Title: Ubiquitin carboxyl-terminal hydrolase 48 (USP48), Homo sapiens (entries 1 to 253 of 507)

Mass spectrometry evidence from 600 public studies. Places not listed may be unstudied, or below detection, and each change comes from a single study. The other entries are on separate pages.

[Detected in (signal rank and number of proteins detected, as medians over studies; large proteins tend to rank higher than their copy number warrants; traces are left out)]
• K029A cells [no. 90 of 6600 (1 study)]
• soleus muscle [no. 300 of 5800 (1 study)]
• urinary bladder [no. 360 of 4600 (1 study)]
• OCI-Ly1 cells [no. 1100 of 7900 (1 study)]
• kidney organoids [no. 840 of 4200 (1 study)]
• NCI-H929 cells [no. 1200 of 8500 (1 study)]
• TIG-3 cells [no. 1100 of 6700 (1 study)]
• ovarian clear cell carcinoma cells [no. 1000 of 6100 (1 study)]
• MEL202 R625G-DEG cells [no. 1200 of 7900 (1 study)]
• iPSC-derived neuronal cells [no. 1300 of 7600 (1 study)]
• TEX cells [no. 1200 of 6800 (1 study)]
• cultured breast cell line [no. 1300 of 6900 (1 study)]
• RC-K8 cells [no. 1400 of 7800 (1 study)]
• D283 Med cells [no. 1600 of 9600 (1 study)]
• NALM-6 cells [no. 1500 of 8100 (1 study)]
• LM2 cells [no. 1400 of 7400 (1 study)]
• mesangial cells [no. 1400 of 6800 (1 study)]
• SK-MEL-28 cells [no. 1700 of 11000 (1 study)]
• patient-derived tumoroids [no. 1400 of 6600 (1 study)]
• T-ALL cells [no. 1500 of 7500 (1 study)]
• SET-2 cells [no. 1300 of 5900 (1 study)]
• osteosarcoma cells [no. 1500 of 7100 (1 study)]
• mammary epithelial and breast cancer cell lines [no. 1200 of 4300 (1 study)]
• colon cancer cells [no. 1400 of 6100 (1 study)]
• embryonic stem cells [no. 1600 of 7200 (5 studies, 1000 to 2700)]
• CD34+ hematopoietic stem/progenitor cells [no. 1600 of 7000 (1 study)]
• KBM-7 cells [no. 1700 of 7500 (1 study)]
• embryoid bodies [no. 1700 of 7200 (1 study)]
• JJN-3 cells [no. 1800 of 8400 (1 study)]
• peripheral blood leukemia cells [no. 1500 of 5600 (3 studies, 1400 to 2000)]
• Flp-In T-REx 293 cells [no. 1800 of 8300 (1 study)]
• 451Lu cells [no. 1300 of 4000 (1 study)]
• low-grade serous ovarian cancer cells [no. 1200 of 3400 (1 study)]
• medulloblastoma tumor [no. 1800 of 8300 (1 study)]
• peripheral blood AML blasts [no. 1500 of 5500 (1 study)]
• cervical squamous cell carcinoma cells [no. 1700 of 6300 (1 study)]
• prostate tumor orthograft (Homo sapiens with Mus musculus) [no. 1200 of 3100 (1 study)]
• EOL-1 cells [no. 1600 of 5900 (1 study)]
• Ewing sarcoma cells [no. 1900 of 7300 (1 study)]
• HEK293T cells (Homo sapiens with Severe acute respiratory syndrome coronavirus 2) [no. 1600 of 5200 (1 study)]
• K562 cells [no. 1700 of 6000 (22 studies, middle half 930 to 2000)]
• UT-7 cells [no. 1700 of 5900 (1 study)]
• H9 embryonic stem cells [no. 1500 of 4600 (1 study)]
• UPMM3 cells [no. 1300 of 3200 (1 study)]
• iPSC-derived neural cells [no. 2100 of 8300 (1 study)]
• foreskin fibroblasts [no. 2000 of 7200 (1 study)]
• LS180 cells [no. 2400 of 11000 (1 study)]
• SW1463 cells [no. 2200 of 8600 (1 study)]
• 1321N1 cells [no. 2400 of 11000 (1 study)]
• Ewing sarcoma xenograft tumors (Homo sapiens with Mus musculus) [no. 1800 of 5600 (1 study)]
• stem cell-derived cerebral organoids [no. 1800 of 5600 (1 study)]
• HMy2.C1R cells [no. 2100 of 7700 (1 study)]
• renal proximal tubular epithelial cells (Homo sapiens with BK polyomavirus) [no. 2100 of 7500 (1 study)]
• CD34+ bone marrow cells [no. 1500 of 4100 (1 study)]
• Flp-In 293 cells [no. 2100 of 7700 (1 study)]
• T2 cells [no. 1700 of 4700 (1 study)]
• renal proximal tubular epithelial cells [no. 2100 of 7500 (1 study)]
• A2780 cells [no. 2100 of 7300 (3 studies, 1900 to 3400)]
• medulloblastoma [no. 2200 of 7700 (2 studies, 1800 to 2500)]
• iPSC-derived midbrain progenitor cells [no. 2000 of 6700 (1 study)]
• HFFF-TERT fibroblasts (Homo sapiens with Human betaherpesvirus 5) [no. 2100 of 7000 (2 studies, 1600 to 2500)]
• HEL92.1.7 cells [no. 1900 of 5800 (1 study)]
• retinal pigment epithelium [no. 2100 of 7100 (1 study)]
• AML blasts [no. 1900 of 5800 (2 studies)]
• giant cell tumor of bone cells [no. 2100 of 7000 (1 study)]
• KM12L4a cells [no. 1900 of 5600 (1 study)]
• U1 cells (Homo sapiens with Human immunodeficiency virus 1) [no. 2000 of 6400 (1 study)]
• trophectoderm-like cells [no. 2400 of 8600 (1 study)]
• acute myeloid leukemia cells [no. 1700 of 4300 (1 study)]
• MV4-11 cells [no. 2100 of 6700 (5 studies, 1700 to 3600)]
• memory T cells [no. 1900 of 5500 (1 study)]
• MD55A3 cells [no. 2300 of 7700 (1 study)]
• Merkel cell carcinoma xenograft tumor (Homo sapiens with Mus musculus) [no. 2700 of 11000 (1 study)]
• QBI-293 cells [no. 2200 of 7000 (1 study)]
• WM239A cells [no. 2200 of 7200 (1 study)]
• SCC61 cells [no. 1500 of 3300 (1 study)]
• iPSC-derived retinal pigment epithelium [no. 2300 of 7600 (1 study)]
• endothelial colony forming cells [no. 2400 of 8300 (1 study)]
• iPS cells [no. 1700 of 3800 (4 studies, 1100 to 3400)]
• induced pluripotent stem cells [no. 2400 of 7700 (15 studies, middle half 1700 to 2600)]
• HFFF2 cells [no. 2200 of 6700 (1 study)]
• peripheral blood mononuclear cells [no. 2100 of 5900 (3 studies, 2000 to 2500)]
• PLB-985 cells [no. 2100 of 5900 (1 study)]
• OCI-AML2 cells [no. 2000 of 5200 (2 studies, 1800 to 2100)]
• SCaBER cells [no. 2000 of 5400 (1 study)]
• NCI-H1568 cells [no. 2300 of 7200 (1 study)]
• peripheral blood leukocytes [no. 1800 of 4100 (1 study)]
• naive T cells [no. 2000 of 5400 (1 study)]
• fibroblasts (Homo sapiens with Human betaherpesvirus 5) [no. 2300 of 6900 (1 study)]
• HFFF-TERT fibroblasts (Homo sapiens with Vaccinia virus) [no. 2300 of 6900 (2 studies, 2100 to 2500)]
• RS4;11 cells [no. 2100 of 5800 (1 study)]
• HFFF-TERT fibroblasts [no. 2300 of 6900 (2 studies, 2200 to 2400)]
• Jurkat cells [no. 2300 of 6500 (13 studies, middle half 2100 to 3000)]
• lymphoblastoid cells [no. 1700 of 3600 (2 studies, 1500 to 1900)]
• HAP1 cells [no. 2400 of 7100 (10 studies, middle half 1800 to 2400)]
• Mono-Mac-6 cells [no. 2200 of 6000 (1 study)]
• bone marrow mesenchymal stem cells [no. 2400 of 7100 (1 study)]
• BT-549 cells [no. 2400 of 7000 (3 studies, 1200 to 4200)]
• 293T cells (Homo sapiens with Severe acute respiratory syndrome coronavirus 2) [no. 2500 of 7600 (1 study)]
• JSQ-3 cells [no. 1600 of 3300 (1 study)]
• 293T cells [no. 2500 of 7600 (1 study)]
• umbilical vein endothelial cells [no. 2200 of 5900 (3 studies, 1600 to 3100)]
• KURAMOCHI cells [no. 2000 of 5100 (1 study)]
• SaOS-2 cells [no. 2100 of 5400 (2 studies, 1900 to 2300)]
• bone marrow stromal stem cells [no. 1700 of 3700 (1 study)]
• PL-21 cells [no. 2200 of 5700 (1 study)]
• MOLM-13 cells [no. 2500 of 7600 (2 studies, 2300 to 2800)]
• JHOC-5 cells [no. 2400 of 6900 (2 studies, 1900 to 2800)]
• NB4 cells [no. 2200 of 6000 (1 study)]
• GAMG cells [no. 2400 of 7000 (2 studies, 1900 to 3000)]
• skin-derived mast cells [no. 1900 of 4100 (1 study)]
• MM6 cells [no. 2200 of 5900 (1 study)]
• CD4+CCR6+ T cells [no. 2100 of 5000 (1 study)]
• WaGa cells (Homo sapiens with Merkel cell polyomavirus) [no. 1900 of 4200 (1 study)]
• U937 cells [no. 2200 of 5800 (5 studies, 1100 to 2500)]
• KM12 cells [no. 2400 of 6700 (1 study)]
• mobilized peripheral blood CD34+ cells [no. 2700 of 8300 (1 study)]
• iPSC-derived cardiac cells [no. 2500 of 6800 (1 study)]
• HMC3 cells [no. 2700 of 8200 (1 study)]
• BT-20 cells [no. 2700 of 8100 (1 study)]
• GP2d cells [no. 2400 of 6200 (1 study)]
• skin fibroblasts [no. 2000 of 4400 (3 studies, 480 to 2600)]
• SH-SY5Y cells [no. 2600 of 7500 (13 studies, middle half 2300 to 3400)]
• osteoblasts [no. 2500 of 7100 (1 study)]
• glioma stem cells [no. 2500 of 7000 (3 studies, 2300 to 2800)]
• Kasumi-1 cells [no. 2200 of 5000 (2 studies, 2100 to 2200)]
• KG-1 cells [no. 2400 of 6000 (1 study)]
• SUM159PT cells [no. 2400 of 6400 (3 studies, 2100 to 2900)]
• Caco-2 cells [no. 2600 of 7400 (1 study)]
• HaCaT cells (Homo sapiens with Human alphaherpesvirus 1) [no. 2300 of 5800 (1 study)]
• UPMM2 cells [no. 1700 of 3000 (1 study)]
• lung microvascular endothelial cells [no. 2100 of 4600 (1 study)]
• Ramos cells [no. 2500 of 6600 (3 studies, 2100 to 3200)]
• melanoma [no. 2600 of 7400 (2 studies, 1400 to 3800)]
• ML-2 cells [no. 2300 of 5800 (1 study)]
• lentoid bodies [no. 2900 of 8700 (1 study)]
• U2OS cells [no. 2700 of 7500 (8 studies, middle half 2000 to 3800)]
• fibroblasts (Homo sapiens with Murine respirovirus) [no. 2600 of 7300 (1 study)]
• MM.1S cells [no. 2600 of 6900 (4 studies, 1300 to 3900)]
• glioblastoma cells [no. 2900 of 8700 (2 studies, 1500 to 4200)]
• IGROV1 cells [no. 2200 of 5200 (1 study)]
• H460 cells [no. 2500 of 6500 (1 study)]
• 1BR3-hTERT cells [no. 2700 of 7400 (1 study)]
• SK-BR-3 cells [no. 2300 of 5600 (1 study)]
• AML cells [no. 2400 of 5700 (3 studies, 740 to 3200)]
• JeKo-1 cells [no. 2300 of 5500 (1 study)]
• A673 cells [no. 2400 of 5900 (2 studies, 1600 to 3200)]
• cancer cell lines [no. 2600 of 6900 (2 studies, 2400 to 2900)]
• fibroblasts [no. 2600 of 7000 (4 studies, 1500 to 3300)]
• MelJuSo cells [no. 2600 of 6700 (1 study)]
• HEK293T cells [no. 2500 of 6300 (28 studies, middle half 1800 to 2900)]
• synovial fibroblasts [no. 2400 of 6000 (1 study)]
• HFFF2 cells (Homo sapiens with Human betaherpesvirus 5) [no. 2600 of 6800 (1 study)]
• midbrain organoids [no. 2500 of 6300 (1 study)]
• Calu-3 cells [no. 2700 of 7400 (1 study)]
• OCI-AML5 cells [no. 2400 of 5900 (1 study)]
• HEK293 cells [no. 2600 of 6900 (35 studies, middle half 2200 to 3300)]
• THP-1 cells (Homo sapiens with Semliki Forest virus) [no. 2200 of 4900 (1 study)]
• kidney tubular epithelial cells [no. 3100 of 9200 (1 study)]
• HT-1080 cells [no. 2900 of 8200 (3 studies, 2800 to 3000)]
• VCaP cells [no. 2500 of 6300 (2 studies, 2200 to 2900)]
• SEM cells [no. 2900 of 8100 (1 study)]
• SU.86.86 cells [no. 2900 of 7900 (1 study)]
• KYSE-270 cells [no. 3000 of 8300 (1 study)]
• neurons [no. 2500 of 5800 (1 study)]
• MRC-5 cells [no. 2500 of 5900 (1 study)]
• BT-474 cells [no. 2500 of 5800 (4 studies, 1700 to 3600)]
• dermal microvascular endothelial cells [no. 2700 of 6700 (2 studies, 1700 to 3600)]
• Hs 578T cells [no. 2500 of 5600 (2 studies, 1900 to 3000)]
• THP-1 cells [no. 2600 of 6100 (10 studies, middle half 1700 to 3400)]
• 143B cells [no. 2200 of 4500 (1 study)]
• lymphoma cell lines [no. 3200 of 9100 (1 study)]
• leukemic stem/progenitor cells [no. 2900 of 7800 (1 study)]
• RKO cells [no. 2800 of 7000 (5 studies, 1300 to 2900)]
• Patu-T cells [no. 1700 of 2800 (1 study)]
• ChiPS4 cells [no. 2100 of 3900 (1 study)]
• HL-60 cells [no. 2500 of 5800 (2 studies, 2400 to 2600)]
• OCI cells [no. 1800 of 2900 (1 study)]
• OVCAR-8 cells [no. 2700 of 6300 (2 studies, 2000 to 3300)]
• UM-UC-3 cells [no. 2100 of 4100 (2 studies, 1500 to 2800)]
• MRC-5 cells (Homo sapiens with Simian adenovirus Y25 with Severe acute respiratory syndrome coronavirus 2) [no. 2600 of 5900 (1 study)]
• SK-MEL-239 cells [no. 2300 of 4700 (1 study)]
• HCT116 cells [no. 2600 of 6100 (20 studies, middle half 2300 to 3600)]
• PeTa cells [no. 2000 of 3700 (1 study)]
• SD-1 cells [no. 2500 of 5700 (1 study)]
• GSC456 glioblastoma stem cells [no. 2800 of 7000 (1 study)]
• LS174T cells [no. 2600 of 6000 (1 study)]
• HPAC cells [no. 2600 of 6100 (1 study)]
• ARPE-19 cells [no. 3100 of 8300 (1 study)]
• skin [no. 2300 of 4800 (1 study)]
• brain endothelial cells [no. 3100 of 8500 (1 study)]
• RPMI-8226 cells [no. 2700 of 6200 (2 studies, 2600 to 2800)]
• ME-1 cells [no. 2600 of 5800 (1 study)]
• SKM-1 cells [no. 2600 of 6000 (1 study)]
• MKL-1 cells (Homo sapiens with Merkel cell polyomavirus) [no. 2100 of 3900 (1 study)]
• liver sinusoidal endothelial cells [no. 2800 of 6800 (1 study)]
• telencephalic organoids [no. 2600 of 5900 (1 study)]
• induced neurons [no. 3000 of 7600 (3 studies, 1800 to 3200)]
• cancer-associated fibroblasts [no. 2800 of 6700 (2 studies, 2500 to 3200)]
• iPSC-derived astrocytes (Homo sapiens with JC polyomavirus) [no. 3000 of 7600 (1 study)]
• SIG-M5 cells [no. 2700 of 5800 (1 study)]
• MDA-MB-231-LM2 cells [no. 2600 of 5600 (1 study)]
• granulosa cells [no. 2500 of 5200 (2 studies, 1800 to 3300)]
• ES-2 cells [no. 2500 of 4800 (1 study)]
• MUTZ-3 cells [no. 2300 of 4200 (1 study)]
• naive pluripotent stem cells [no. 2300 of 4300 (1 study)]
• HUVEC-CS cells [no. 2700 of 5900 (1 study)]
• Ishikawa cells [no. 2600 of 5400 (2 studies, 2500 to 2700)]
• OVSAHO cells [no. 2500 of 5000 (1 study)]
• LM3 cells [no. 2600 of 5300 (1 study)]
• neural progenitor cells [no. 3000 of 7300 (3 studies, 2800 to 3400)]
• double-positive cells [no. 2700 of 5800 (1 study)]
• SK-OV-3 cells [no. 2500 of 4900 (1 study)]
• NIH:OVCAR-3 cells [no. 2500 of 4900 (1 study)]
• Huh7 cells (Homo sapiens with MERS coronavirus) [no. 3000 of 6900 (1 study)]
• differentiated neural progenitor cells [no. 2800 of 5900 (1 study)]
• KG-1a cells [no. 2800 of 6000 (1 study)]
• bone marrow mesenchymal stromal cells [no. 2800 of 5800 (1 study)]
• skin tumor [no. 2900 of 6500 (1 study)]
• MDA-MB-231 cells [no. 3000 of 6600 (11 studies, middle half 2500 to 4200)]
• A549-hACE2 cells (Homo sapiens with Severe acute respiratory syndrome coronavirus 2) [no. 3000 of 6700 (1 study)]
• iPSC-derived cardiomyocytes [no. 2900 of 6400 (4 studies, 2000 to 3400)]
• MEG-01 cells [no. 3100 of 7300 (2 studies, 1900 to 4300)]
• iPSC-derived endothelial cells [no. 3000 of 6700 (1 study)]
• MOLT-4 cells [no. 2700 of 5600 (2 studies, 1900 to 3500)]
• pleura [no. 2700 of 5500 (1 study)]
• pancreatic cancer cells [no. 2800 of 5900 (2 studies, 1900 to 3700)]
• urothelial cells (Homo sapiens with BK polyomavirus) [no. 3200 of 7500 (1 study)]
• cultured cancer cells [no. 3400 of 8300 (1 study)]
• U-87 MG cells [no. 3300 of 7900 (2 studies, 2900 to 3700)]
• SCC13 cells [no. 2400 of 4400 (1 study)]
• T24 cells [no. 3300 of 7700 (2 studies, 3000 to 3500)]
• pluripotent stem cells [no. 2800 of 5600 (1 study)]
• pancreas [no. 2900 of 6300 (2 studies, 2000 to 3800)]
• aortic endothelial cells [no. 3400 of 8600 (1 study)]
• EGI-1 cells [no. 2800 of 5800 (1 study)]
• MIA PaCa-2 cells [no. 3100 of 7000 (3 studies, 3000 to 3500)]
• PANC-1 cells [no. 3200 of 7200 (4 studies, 2500 to 3900)]
• DAOY cells [no. 2900 of 5900 (2 studies, 2700 to 3100)]
• CaOV3 cells [no. 2700 of 5000 (1 study)]
• A549-hACE2 cells [no. 3100 of 6700 (1 study)]
• T47D cells [no. 2800 of 5600 (3 studies, 2500 to 4400)]
• A549 cells (Homo sapiens with Simian adenovirus Y25 with Severe acute respiratory syndrome coronavirus 2) [no. 3000 of 6400 (1 study)]
• HEK293 Flp-In cells [no. 3500 of 8400 (1 study)]
• urothelial cells [no. 3300 of 7500 (1 study)]
• SK-N-BE(2) cells (Homo sapiens with Human alphaherpesvirus 3) [no. 2800 of 5600 (1 study)]
• cerebral organoids [no. 3200 of 6800 (5 studies, 2000 to 3500)]
• DLD-1 cells [no. 3600 of 8900 (3 studies, 1800 to 3800)]
• nasal mucosa [no. 2400 of 4000 (1 study)]
• synovial membrane [no. 3200 of 7000 (1 study)]
• cortical organoids [no. 2900 of 5400 (2 studies, 2800 to 2900)]
• MCF-7 cells [no. 3200 of 6700 (16 studies, middle half 2500 to 3700)]
• U251 cells [no. 2900 of 5400 (3 studies, 2300 to 3300)]